I79_013398 (Protein arginine N-methyltransferase 5) in Cricetulus griseus

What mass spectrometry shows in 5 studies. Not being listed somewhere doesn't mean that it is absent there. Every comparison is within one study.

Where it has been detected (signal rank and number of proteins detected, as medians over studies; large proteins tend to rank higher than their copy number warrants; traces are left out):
CHO-K1 cells: no. 420 of 3700 (4 studies, 250 to 520)
CHO-K1GS cells: no. 1200 of 4700 (1 study)
CHO cells: no. 720 of 1100 (1 study)